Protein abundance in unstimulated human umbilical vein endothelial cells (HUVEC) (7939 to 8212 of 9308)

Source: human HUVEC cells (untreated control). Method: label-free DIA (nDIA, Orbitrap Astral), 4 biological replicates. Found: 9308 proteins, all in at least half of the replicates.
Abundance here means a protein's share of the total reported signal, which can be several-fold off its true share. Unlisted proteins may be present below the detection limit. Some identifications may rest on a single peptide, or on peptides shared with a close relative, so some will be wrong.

Rank	Gene	Protein name	Amount (ppm)	Seen in
7939	TMEM208	Transmembrane protein 208	4.2	4/4
7940	MBTPS2	Membrane-bound transcription factor site-2 protease	4.2	4/4
7941	CD68	Macrosialin	4.2	4/4
7942	USP42	Ubiquitin carboxyl-terminal hydrolase 42	4.2	4/4
7943	PHF12	PHD finger protein 12	4.2	4/4
7944	RSBN1L	Lysine-specific demethylase RSBN1L	4.2	4/4
7945	ASF1B	Histone chaperone ASF1B	4.2	4/4
7946	SRGAP3	SLIT-ROBO Rho GTPase-activating protein 3	4.2	4/4
7947	SINHCAF	SIN3-HDAC complex-associated factor	4.1	4/4
7948	ZFHX3	Zinc finger homeobox protein 3	4.1	4/4
7949	NAT9	Alpha/beta-tubulin-N-acetyltransferase 9	4.1	4/4
7950	GID4	Glucose-induced degradation protein 4 homolog	4.1	4/4
7951	IFT57	Intraflagellar transport protein 57 homolog	4.1	4/4
7952	KLHL13	Kelch-like protein 13	4.1	4/4
7953	ADCY9	Adenylate cyclase type 9	4.1	4/4
7954	BNIP3L	BCL2/adenovirus E1B 19 kDa protein-interacting protein 3-like	4.1	4/4
7955	TBC1D25	TBC1 domain family member 25	4.1	4/4
7956	SLC9A7	Sodium/hydrogen exchanger 7	4.1	4/4
7957	STARD3	StAR-related lipid transfer protein 3	4.1	4/4
7958	CREB3L1	Cyclic AMP-responsive element-binding protein 3-like protein 1	4.1	4/4
7959	FBXL4	F-box/LRR-repeat protein 4	4.1	4/4
7960	DHRS13	Dehydrogenase/reductase SDR family member 13	4.1	4/4
7961	EPC1	Enhancer of polycomb homolog 1	4.1	4/4
7962	CCL14	C-C motif chemokine 14	4.1	4/4
7963	FMOD	Fibromodulin	4.1	4/4
7964	B4GALT4	Beta-1,4-galactosyltransferase 4	4.1	4/4
7965	CCDC180	Coiled-coil domain-containing protein 180	4.1	4/4
7966	COLEC12	Collectin-12	4.1	4/4
7967	PLEKHF1	Pleckstrin homology domain-containing family F member 1	4.1	4/4
7968	APEX2	DNA-(apurinic or apyrimidinic site) endonuclease 2	4.1	4/4
7969	KIF3C	Kinesin-like protein KIF3C	4.1	4/4
7970	CKAP2	Cytoskeleton-associated protein 2	4.1	4/4
7971	SIMC1	SUMO-interacting motif-containing protein 1	4.1	4/4
7972	GPAM	Glycerol-3-phosphate acyltransferase 1, mitochondrial	4.1	4/4
7973	SLC34A2	Sodium-dependent phosphate transport protein 2B	4.1	4/4
7974	ACBD7	Acyl-CoA-binding domain-containing protein 7	4.1	4/4
7975	DPH3	Diphthamide biosynthesis protein 3	4.1	4/4
7976	CCDC61	Centrosomal protein CCDC61	4.1	4/4
7977	AREL1	Apoptosis-resistant E3 ubiquitin protein ligase 1	4.1	4/4
7978	MDFI	MyoD family inhibitor	4.1	4/4
7979	NIBAN1	Protein Niban 1	4.1	4/4
7980	CEND1	Cell cycle exit and neuronal differentiation protein 1	4.1	4/4
7981	TCF3	Transcription factor E2-alpha	4.1	4/4
7982	KCTD16	BTB/POZ domain-containing protein KCTD16	4.1	4/4
7983	PPT2	Lysosomal thioesterase PPT2	4.1	4/4
7984	ZMYND11	Zinc finger MYND domain-containing protein 11	4.1	4/4
7985	FSIP2	Fibrous sheath-interacting protein 2	4.1	4/4
7986	TDRP	Testis development-related protein	4.1	4/4
7987	COL3A1	Collagen alpha-1(III) chain	4.1	4/4
7988	PLAUR	Urokinase plasminogen activator surface receptor	4.1	4/4
7989	ZNF516	Zinc finger protein 516	4.1	4/4
7990	VPS9D1	VPS9 domain-containing protein 1	4.1	4/4
7991	STS	Steryl-sulfatase	4.1	4/4
7992	FAT4	Protocadherin Fat 4	4.1	4/4
7993	UBE3D	E3 ubiquitin-protein ligase E3D	4	4/4
7994	DYNLT3	Dynein light chain Tctex-type 3	4	4/4
7995	RNF11	RING finger protein 11	4	4/4
7996	CEP20	Centrosomal protein 20	4	4/4
7997	GANC	Neutral alpha-glucosidase C	4	4/4
7998	DENND1A	DENN domain-containing protein 1A	4	4/4
7999	CCNL2	Cyclin-L2	4	4/4
8000	RHBDD3	Rhomboid domain-containing protein 3	4	4/4
8001	IDS	Iduronate 2-sulfatase	4	4/4
8002	TIFA	TRAF-interacting protein with FHA domain-containing protein A	4	4/4
8003	IKBKE	Inhibitor of nuclear factor kappa-B kinase subunit epsilon	4	4/4
8004	RPS26P11	Putative ribosomal protein eS26-like	4	4/4
8005	SHCBP1	SHC SH2 domain-binding protein 1	4	4/4
8006	MTFR1	Mitochondrial fission regulator 1	4	4/4
8007	CDKN1B	Cyclin-dependent kinase inhibitor 1B	4	4/4
8008	PDE3A	cGMP-inhibited 3',5'-cyclic phosphodiesterase 3A	4	4/4
8009	FEZ1	Fasciculation and elongation protein zeta-1	4	4/4
8010	PPP1R16A	Protein phosphatase 1 regulatory subunit 16A	4	4/4
8011	STC2	Stanniocalcin-2	4	4/4
8012	UQCC5	Ubiquinol-cytochrome c reductase complex assembly factor 5	4	4/4
8013	DALRD3	DALR anticodon-binding domain-containing protein 3	4	4/4
8014	SNX21	Sorting nexin-21	4	4/4
8015	MEGF8	Multiple epidermal growth factor-like domains protein 8	4	4/4
8016	TFEB	Transcription factor EB	4	4/4
8017	MARCHF7	E3 ubiquitin-protein ligase MARCHF7	4	4/4
8018	ZNF485	Zinc finger protein 485	4	4/4
8019	RFXAP	Regulatory factor X-associated protein	4	4/4
8020	HMGN3	High mobility group nucleosome-binding domain-containing protein 3	4	4/4
8021	ZFYVE27	Protrudin	4	4/4
8022	PRMT2	Protein arginine N-methyltransferase 2	4	4/4
8023	IRF2	Interferon regulatory factor 2	4	4/4
8024	ALOX12B	Arachidonate 12-lipoxygenase, 12R-type	4	4/4
8025	HOXB4	Homeobox protein Hox-B4	4	4/4
8026	OGFRL1	Opioid growth factor receptor-like protein 1	4	4/4
8027	SFR1	Swi5-dependent recombination DNA repair protein 1 homolog	4	4/4
8028	FGD6	FYVE, RhoGEF and PH domain-containing protein 6	3.9	4/4
8029	ORAI1	Calcium release-activated calcium channel protein 1	3.9	4/4
8030	OAS2	2'-5'-oligoadenylate synthase 2	3.9	4/4
8031	ZDHHC14	Palmitoyltransferase ZDHHC14	3.9	4/4
8032	EMC9	ER membrane protein complex subunit 9	3.9	4/4
8033	PRAMEF17	PRAME family member 17	3.9	4/4
8034	ARMCX4	Armadillo repeat-containing X-linked protein 4	3.9	4/4
8035	BMI1	Polycomb complex protein BMI-1	3.9	4/4
8036	DNM1	Dynamin-1	3.9	4/4
8037	TERF1	Telomeric repeat-binding factor 1	3.9	4/4
8038	SPAAR	Small regulatory polypeptide of amino acid response	3.9	4/4
8039	MAPKAPK5	MAP kinase-activated protein kinase 5	3.9	4/4
8040	SLC2A6	Solute carrier family 2, facilitated glucose transporter member 6	3.9	4/4
8041	NR2C1	Nuclear receptor subfamily 2 group C member 1	3.9	4/4
8042	LYST	Lysosomal-trafficking regulator	3.9	4/4
8043	PITPNM2	Membrane-associated phosphatidylinositol transfer protein 2	3.9	4/4
8044	ZNF511	Zinc finger protein 511	3.9	4/4
8045	APBA2	Amyloid-beta A4 precursor protein-binding family A member 2	3.9	4/4
8046	AP1S3	AP-1 complex subunit sigma-3	3.9	4/4
8047	LYSMD3	LysM and putative peptidoglycan-binding domain-containing protein 3	3.9	4/4
8048	NCOA4	Nuclear receptor coactivator 4	3.9	4/4
8049	FAM117A	Protein FAM117A	3.9	4/4
8050	SLC26A6	Solute carrier family 26 member 6	3.9	4/4
8051	ZCCHC10	Zinc finger CCHC domain-containing protein 10	3.9	4/4
8052	ARL4A	ADP-ribosylation factor-like protein 4A	3.9	4/4
8053	ZNF93	Zinc finger protein 93	3.9	4/4
8054	BMP1	Bone morphogenetic protein 1	3.9	4/4
8055	SIPA1L2	Signal-induced proliferation-associated 1-like protein 2	3.9	4/4
8056	GPBP1L1	Vasculin-like protein 1	3.9	4/4
8057	RWDD3	RWD domain-containing protein 3	3.9	4/4
8058	LYRM1	LYR motif-containing protein 1	3.9	4/4
8059	RGL1	Ral guanine nucleotide dissociation stimulator-like 1	3.9	4/4
8060	PPP1R14A	Protein phosphatase 1 regulatory subunit 14A	3.9	4/4
8061	ANKRD11	Ankyrin repeat domain-containing protein 11	3.8	4/4
8062	KIAA0753	Protein moonraker	3.8	4/4
8063	PTGS2	Prostaglandin G/H synthase 2	3.8	4/4
8064	SRSF8	Serine/arginine-rich splicing factor 8	3.8	4/4
8065	SUGCT	Succinyl-CoA:glutarate CoA-transferase	3.8	4/4
8066	SARAF	Store-operated calcium entry-associated regulatory factor	3.8	4/4
8067	TEAD4	Transcriptional enhancer factor TEF-3	3.8	4/4
8068	CYB561	Transmembrane ascorbate-dependent reductase CYB561	3.8	4/4
8069	TRIM14	Tripartite motif-containing protein 14	3.8	3/4
8070	KLHDC8B	Kelch domain-containing protein 8B	3.8	4/4
8071	KPTN	KICSTOR complex protein kaptin	3.8	4/4
8072	SLC35A1	CMP-sialic acid transporter	3.8	4/4
8073	UBN2	Ubinuclein-2	3.8	4/4
8074	SENP8	Sentrin-specific protease 8	3.8	4/4
8075	RHOF	Rho-related GTP-binding protein RhoF	3.8	4/4
8076	ACOT11	Acyl-coenzyme A thioesterase 11	3.8	4/4
8077	PLEKHM1	Pleckstrin homology domain-containing family M member 1	3.8	4/4
8078	EIF4EBP2	Eukaryotic translation initiation factor 4E-binding protein 2	3.8	4/4
8079	ITPRIPL2	Inositol 1,4,5-trisphosphate receptor-interacting protein-like 2	3.8	4/4
8080	MYORG	Myogenesis-regulating glycosidase	3.8	4/4
8081	VNN1	Pantetheinase	3.8	4/4
8082	TMEM131L	Transmembrane protein 131-like	3.8	4/4
8083	VLDLR	Very low-density lipoprotein receptor	3.8	4/4
8084	SLC39A1	Zinc transporter ZIP1	3.8	4/4
8085	TUBE1	Tubulin epsilon chain	3.8	4/4
8086	SNED1	Sushi, nidogen and EGF-like domain-containing protein 1	3.7	4/4
8087	SLC49A4	Solute carrier family 49 member 4	3.7	4/4
8088	BTBD10	BTB/POZ domain-containing protein 10	3.7	4/4
8089	GPCPD1	Glycerophosphocholine phosphodiesterase GPCPD1	3.7	4/4
8090	MTSS1	Protein MTSS 1	3.7	4/4
8091	GMCL1	Germ cell-less protein-like 1	3.7	4/4
8092	N4BP2	NEDD4-binding protein 2	3.7	4/4
8093	SH3BP5	SH3 domain-binding protein 5	3.7	4/4
8094	OXTR	Oxytocin receptor	3.7	4/4
8095	LACC1	Purine nucleoside phosphorylase LACC1	3.7	4/4
8096	SGK3	Serine/threonine-protein kinase Sgk3	3.7	4/4
8097	POMT1	Protein O-mannosyl-transferase 1	3.7	4/4
8098	COL11A1	Collagen alpha-1(XI) chain	3.7	4/4
8099	CNK3/IPCEF1	CNK3/IPCEF1 fusion protein	3.7	4/4
8100	CCDC28A	Coiled-coil domain-containing protein 28A	3.7	4/4
8101	SLC35E2B	Solute carrier family 35 member E2B	3.7	4/4
8102	IRAK3	Interleukin-1 receptor-associated kinase 3	3.7	4/4
8103	TCEAL9	Transcription elongation factor A protein-like 9	3.7	4/4
8104	METTL8	tRNA N(3)-cytidine methyltransferase METTL8, mitochondrial	3.7	4/4
8105	ZBED6	Zinc finger BED domain-containing protein 6	3.7	4/4
8106	CHPT1	Cholinephosphotransferase 1	3.7	4/4
8107	ZC3H12C	Probable ribonuclease ZC3H12C	3.7	4/4
8108	ANKRD39	Ankyrin repeat domain-containing protein 39	3.7	4/4
8109	ZMAT3	Zinc finger matrin-type protein 3	3.7	4/4
8110	EDEM1	ER degradation-enhancing alpha-mannosidase-like protein 1	3.7	4/4
8111	TMEM94	Transmembrane protein 94	3.7	4/4
8112	ENTPD5	Nucleoside diphosphate phosphatase ENTPD5	3.7	4/4
8113	CERK	Ceramide kinase	3.7	4/4
8114	HMCN1	Hemicentin-1	3.7	4/4
8115	MPPE1	Metallophosphoesterase 1	3.7	4/4
8116	MAML1	Mastermind-like protein 1	3.7	4/4
8117	ERRFI1	ERBB receptor feedback inhibitor 1	3.7	4/4
8118	CEP128	Centrosomal protein of 128 kDa	3.7	4/4
8119	BUB1B	Mitotic checkpoint serine/threonine-protein kinase BUB1 beta	3.7	4/4
8120	DDIT4	DNA damage-inducible transcript 4 protein	3.6	4/4
8121	APPBP2	Amyloid protein-binding protein 2	3.6	4/4
8122	DMPK	Myotonin-protein kinase	3.6	4/4
8123	SCAPER	S phase cyclin A-associated protein in the endoplasmic reticulum	3.6	4/4
8124	JMJD4	2-oxoglutarate and iron-dependent oxygenase JMJD4	3.6	4/4
8125	TAB3	TGF-beta-activated kinase 1 and MAP3K7-binding protein 3	3.6	4/4
8126	COMP	Cartilage oligomeric matrix protein	3.6	4/4
8127	DIPK2B	Divergent protein kinase domain 2B	3.6	4/4
8128	CDK19	Cyclin-dependent kinase 19	3.6	4/4
8129	NACC2	Nucleus accumbens-associated protein 2	3.6	4/4
8130	MICU3	Calcium uptake protein 3, mitochondrial	3.6	4/4
8131	YOD1	Ubiquitin thioesterase OTU1	3.6	4/4
8132	NDUFA1	NADH dehydrogenase [ubiquinone] 1 alpha subcomplex subunit 1	3.6	4/4
8133	ANKRD40	Ankyrin repeat domain-containing protein 40	3.6	4/4
8134	FOXO1	Forkhead box protein O1	3.6	4/4
8135	MOSPD1	Motile sperm domain-containing protein 1	3.6	4/4
8136	BCLAF3	BCLAF1 and THRAP3 family member 3	3.6	4/4
8137	ITGB1BP1	Integrin beta-1-binding protein 1	3.6	4/4
8138	AMH	Muellerian-inhibiting factor	3.6	4/4
8139	WDR25	WD repeat-containing protein 25	3.6	4/4
8140	SOWAHC	Ankyrin repeat domain-containing protein SOWAHC	3.6	4/4
8141	ARF1	ADP-ribosylation factor 1	3.6	4/4
8142	PDGFC	Platelet-derived growth factor C	3.6	4/4
8143	VASH1	Tubulinyl-Tyr carboxypeptidase 1	3.6	4/4
8144	KLF4	Krueppel-like factor 4	3.6	4/4
8145	P4HTM	Transmembrane prolyl 4-hydroxylase	3.6	4/4
8146	FBRS	Probable fibrosin-1	3.6	4/4
8147	SLC25A21	Mitochondrial 2-oxodicarboxylate carrier	3.6	4/4
8148	METRNL	Meteorin-like protein	3.6	4/4
8149	ZNF561	Zinc finger protein 561	3.6	4/4
8150	TGDS	dTDP-D-glucose 4,6-dehydratase	3.6	2/4
8151	ZSCAN21	Zinc finger and SCAN domain-containing protein 21	3.6	4/4
8152	ARFGEF3	Brefeldin A-inhibited guanine nucleotide-exchange protein 3	3.6	4/4
8153	KLHDC10	Kelch domain-containing protein 10	3.6	4/4
8154	TSTD2	Thiosulfate sulfurtransferase/rhodanese-like domain-containing protein 2	3.6	4/4
8155	C1QTNF3	Complement C1q tumor necrosis factor-related protein 3	3.6	4/4
8156	JMJD8	JmjC domain-containing protein 8	3.6	4/4
8157	CDIP1	Cell death-inducing p53-target protein 1	3.5	3/4
8158	ATP13A3	Polyamine-transporting ATPase 13A3	3.5	4/4
8159	TRAK2	Trafficking kinesin-binding protein 2	3.5	4/4
8160	ADGRA2	Adhesion G protein-coupled receptor A2	3.5	4/4
8161	ANO8	Anoctamin-8	3.5	4/4
8162	C6orf89	Bombesin receptor-activated protein C6orf89	3.5	4/4
8163	DISC1	Disrupted in schizophrenia 1 protein	3.5	4/4
8164	PCBP3	Poly(rC)-binding protein 3	3.5	4/4
8165	OBI1	ORC ubiquitin ligase 1	3.5	4/4
8166	INO80E	INO80 complex subunit E	3.5	4/4
8167	KCTD21	BTB/POZ domain-containing protein KCTD21	3.5	4/4
8168	HOPX	Homeodomain-only protein	3.5	4/4
8169	C2CD2L	Phospholipid transfer protein C2CD2L	3.5	4/4
8170	TAFAZZIN	Tafazzin	3.5	4/4
8171	ERICH1	Glutamate-rich protein 1	3.5	4/4
8172	MAF1	Repressor of RNA polymerase III transcription MAF1 homolog	3.5	4/4
8173	HOXB7	Homeobox protein Hox-B7	3.5	3/4
8174	DYNC2LI1	Cytoplasmic dynein 2 light intermediate chain 1	3.5	4/4
8175	ACVR1B	Activin receptor type-1B	3.5	4/4
8176	SENP6	Sentrin-specific protease 6	3.5	4/4
8177	TBC1D16	TBC1 domain family member 16	3.5	4/4
8178	DNAJC25	DnaJ homolog subfamily C member 25	3.5	4/4
8179	EMCN	Endomucin	3.5	4/4
8180	ZNF385A	Zinc finger protein 385A	3.5	3/4
8181	SLC35G2	Solute carrier family 35 member G2	3.5	4/4
8182	CEP112	Centrosomal protein of 112 kDa	3.5	4/4
8183	ZBTB4	Zinc finger and BTB domain-containing protein 4	3.5	4/4
8184	TRIM34	E3 ubiquitin-protein ligase TRIM34	3.5	4/4
8185	HACD1	Very-long-chain (3R)-3-hydroxyacyl-CoA dehydratase 1	3.5	4/4
8186	TNFRSF10A	Tumor necrosis factor receptor superfamily member 10A	3.5	4/4
8187	MPC1	Mitochondrial pyruvate carrier 1	3.5	4/4
8188	DMTN	Dematin	3.5	4/4
8189	VAT1L	Synaptic vesicle membrane protein VAT-1 homolog-like	3.5	4/4
8190	PCGF6	Polycomb group RING finger protein 6	3.5	4/4
8191	KRT3	Keratin, type II cytoskeletal 3	3.4	4/4
8192	KIAA0513	Uncharacterized protein KIAA0513	3.4	4/4
8193	SHC3	SHC-transforming protein 3	3.4	4/4
8194	OCLN	Occludin	3.4	4/4
8195	CHD6	Chromodomain-helicase-DNA-binding protein 6	3.4	4/4
8196	KLHDC2	Kelch domain-containing protein 2	3.4	4/4
8197	PLA2R1	Secretory phospholipase A2 receptor	3.4	4/4
8198	ZNF608	Zinc finger protein 608	3.4	4/4
8199	RNF10	E3 ubiquitin-protein ligase RNF10	3.4	4/4
8200	MAP3K1	Mitogen-activated protein kinase kinase kinase 1	3.4	4/4
8201	RNF146	E3 ubiquitin-protein ligase RNF146	3.4	4/4
8202	PLA2G4C	Cytosolic phospholipase A2 gamma	3.4	4/4
8203	PRIMPOL	DNA-directed primase/polymerase protein	3.4	4/4
8204	GPR176	G-protein coupled receptor 176	3.4	4/4
8205	GIMAP6	GTPase IMAP family member 6	3.4	4/4
8206	ABITRAM	Protein Abitram	3.4	4/4
8207	F2R	Proteinase-activated receptor 1	3.4	4/4
8208	EEF1AKMT1	EEF1A lysine methyltransferase 1	3.4	4/4
8209	PCDHGA4	Protocadherin gamma-A4	3.4	4/4
8210	JADE3	Protein Jade-3	3.4	4/4
8211	RGCC	Regulator of cell cycle RGCC	3.4	4/4
8212	DYRK2	Dual specificity tyrosine-phosphorylation-regulated kinase 2	3.4	4/4